BT_3724 – Cationic outer membrane protein, Bacteroides thetaiotaomicron [Q8A1E2]

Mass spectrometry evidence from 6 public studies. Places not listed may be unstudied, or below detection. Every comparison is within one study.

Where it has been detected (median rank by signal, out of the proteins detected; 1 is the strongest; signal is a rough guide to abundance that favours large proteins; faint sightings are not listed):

* cultured cells: rank 150 of 1900 (4 studies, 130 to 180)
* cultured cells (Bacteroides thetaiotaomicron with Agathobacter rectalis): rank 180 of 2000 (1 study)

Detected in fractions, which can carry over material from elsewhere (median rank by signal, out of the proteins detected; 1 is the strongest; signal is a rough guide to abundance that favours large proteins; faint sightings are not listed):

* cultured cells, outer membrane vesicles: rank 90 of 760 (1 study)
* cultured cells, membranes: rank 430 of 3200 (1 study)

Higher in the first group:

* bamH deletion vs wild type — total membrane fraction of Bacteroides thetaiotaomicron VPI-5482 cultured anaerobically in rich medium — 1.6x (n=3)
* glucose-6-phosphate dehydrogenase (BT1221) deletion vs wild type — outer membrane vesicles from cultures of Bacteroides thetaiotaomicron VPI-5482 — 3.2x (n=5)

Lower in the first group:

* egg-white protein vs glucose as sole carbon source — Bacteroides thetaiotaomicron VPI-5482 cultures in minimal medium — 2.7x (n=3)
* mucin vs glucose as sole carbon source — Bacteroides thetaiotaomicron VPI-5482 cultures in minimal medium — 3x (n=3)
* soy protein vs glucose as sole carbon source — Bacteroides thetaiotaomicron VPI-5482 cultures in minimal medium — 3x (n=3)
* yeast protein vs glucose as sole carbon source — Bacteroides thetaiotaomicron VPI-5482 cultures in minimal medium — 2.7x (n=3)
* ppGpp0 in rokA deletion vs rokA deletion alone — whole cells of Bacteroides thetaiotaomicron VPI-5482 — 2.1x (n=5)
* rokA deletion in ppGpp0 background vs ppGpp0 alone — whole cells of Bacteroides thetaiotaomicron VPI-5482 — 1.5x (n=6)